**Flot2 (Flotillin-2), Rattus norvegicus**

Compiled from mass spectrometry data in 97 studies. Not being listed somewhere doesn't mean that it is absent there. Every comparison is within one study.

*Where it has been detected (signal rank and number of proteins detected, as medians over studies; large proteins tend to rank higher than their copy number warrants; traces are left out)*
blood — no. 130 of 1400 (1 study)
neurointermediate lobe of pituitary — no. 400 of 7400 (2 studies, 330 to 470)
cardiomyocyte-neuron co-culture — no. 320 of 2500 (1 study)
R28 cells — no. 450 of 4200 (1 study)
heart ventricle — no. 330 of 2100 (1 study)
biotube graft — no. 290 of 1600 (1 study)
atrial cardiomyocytes — no. 530 of 4400 (1 study)
glomerulus — no. 660 of 6200 (1 study)
medial amygdala — no. 580 of 4500 (1 study)
Sertoli cells — no. 620 of 4400 (1 study)
nucleus accumbens — no. 730 of 5900 (2 studies, 460 to 990)
medial prefrontal cortex — no. 690 of 4500 (1 study)
spinal cord — no. 790 of 5500 (4 studies, 260 to 1200)
cardiomyocytes — no. 700 of 3500 (4 studies, 200 to 1000)
cerebellum molecular layer — no. 910 of 5100 (1 study)
frontal cortex — no. 990 of 5800 (2 studies, 970 to 1000)
heart — no. 860 of 4200 (9 studies, middle half 790 to 960)
lung — no. 1000 of 5100 (3 studies, 770 to 1300)
hippocampus — no. 950 of 4200 (10 studies, middle half 810 to 1100)
NR8383 cells — no. 890 of 3700 (2 studies, 820 to 960)
heart left ventricle — no. 870 of 3300 (4 studies, 420 to 1400)
lateral septum — no. 940 of 3800 (1 study)
trigeminal ganglion — no. 1100 of 4800 (1 study)
cortical neurons — no. 1100 of 4700 (1 study)
bone marrow mesenchymal stromal cells — no. 1400 of 7300 (1 study)
cerebellar white matter — no. 1200 of 4900 (1 study)
spinal dorsal horn — no. 720 of 1700 (1 study)
brain — no. 1000 of 3200 (7 studies, 510 to 1200)
right ventricle — no. 1000 of 3200 (2 studies, 570 to 1400)
left ventricle — no. 1300 of 5400 (1 study)
INS-1 cells — no. 1300 of 5000 (1 study)
kidney tubules — no. 1400 of 5900 (1 study)
spleen — no. 1000 of 2600 (1 study)
cardiac fibroblasts — no. 1100 of 2800 (1 study)
muscle — no. 790 of 1400 (1 study)
kidney — no. 1300 of 4000 (6 studies, 1100 to 2100)
skeletal muscle — no. 1100 of 2600 (2 studies, 920 to 1300)
right atrium — no. 1700 of 5700 (1 study)
left atrium — no. 1700 of 5600 (1 study)
primitive heart tube — no. 2000 of 7100 (1 study)
cochlea — no. 1000 of 2000 (1 study)
oligodendrocyte precursor cells — no. 1400 of 3400 (1 study)
NR8383 macrophages — no. 880 of 1300 (1 study)
cultured neuronal cells — no. 2000 of 6300 (1 study)
neocortex — no. 1400 of 3300 (1 study)
INS-1 832/13 cells — no. 1400 of 3200 (1 study)
INS-1E cells — no. 2100 of 6300 (2 studies, 1700 to 2600)
PC12 cells — no. 1600 of 3600 (1 study)
liver — no. 1700 of 3500 (9 studies, middle half 1600 to 2200)
cerebral cortex — no. 1800 of 3900 (1 study)
heart primordium — no. 2500 of 7200 (1 study)
prostate — no. 1800 of 3900 (1 study)
astrocytes — no. 1800 of 3700 (1 study)
testis — no. 1800 of 2900 (1 study)
submandibular gland — no. 2400 of 4700 (1 study)
spermatocytes — no. 2500 of 4300 (1 study)
thymus — no. 2500 of 3800 (1 study)

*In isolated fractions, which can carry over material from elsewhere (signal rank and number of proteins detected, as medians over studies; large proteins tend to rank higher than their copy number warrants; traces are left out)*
cultured neurons, membranes — no. 280 of 2300 (1 study)
right ventricle, mitochondria — no. 300 of 2500 (1 study)
hippocampus, synaptoneurosomes — no. 420 of 3800 (1 study)
prefrontal cortex, synaptosomes — no. 290 of 1800 (1 study)
INS-1E cells, nucleus — no. 760 of 9300 (1 study)
frontal cortex, synaptosomes — no. 650 of 6700 (1 study)
PC12 cells, culture medium — no. 290 of 1200 (1 study)
hippocampus, synaptosomes — no. 440 of 2100 (1 study)
L6 myoblasts, membranes — no. 810 of 6200 (1 study)
cardiomyocytes, membranes and myofilaments — no. 410 of 1500 (1 study)

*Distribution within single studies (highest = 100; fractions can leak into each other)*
brain 100, lung 95, heart 94, skeletal muscle 60, down to liver 18
lung 100, skeletal muscle 93, kidney 78, testis 18
fractions of INS-1E cells: nucleus 100, whole 13, membranes 4, cytoplasm 1

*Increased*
angiotumoroids of primary rat breast tumor cells co-cultured with adipose-derived microvascular fragments in low-attachment culture vs spheroids of rat adipose-derived microvascular fragments grown in low-attachment culture; angiotumoroid (tumor cells plus microvascular fragments) vs microvascular fragment spheroid: 1.6x (n=4)
cerebral arteries of spontaneously hypertensive rats vs cerebral arteries of Wistar Kyoto rats; spontaneously hypertensive vs normotensive Wistar Kyoto rats at 30 weeks: 2.2x (n=4)
frontal cortex of 30-week-old rats; spontaneously hypertensive vs Wistar Kyoto rats, both 30 weeks old: 2.3x (n=4)
frontal cortex of 40-week-old rats; spontaneously hypertensive vs Wistar Kyoto rats, both 40 weeks old: 2.8x (n=4)

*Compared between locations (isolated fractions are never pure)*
Rattus norvegicus brain; synaptic vesicle fraction vs synaptosome fraction: 9.2x lower (n=3)
femoral bone tissue of rats; defect callus with scaffold vs contralateral bone, diabetic rats, 21 days: 1.4x lower (n=4)
Rattus norvegicus INS-1E cells; cytoplasm vs total lysate: 15x lower (n=3)
Rattus norvegicus INS-1E cells; membrane fraction vs total lysate: 3.5x lower (n=3)
Rattus norvegicus INS-1E cells; nucleus vs total lysate: 7x higher (n=3)
Rattus norvegicus; tubules vs glomeruli, after ex vivo perifusion: 3.2x lower (n=3)
Rattus norvegicus; liver vs brain: 5.8x lower (n=8, technical repeats)
Rattus norvegicus; skeletal muscle vs liver, both fresh frozen: 4.9x higher (n=4)
Rattus norvegicus; testis vs kidney: 4.1x lower (n=4)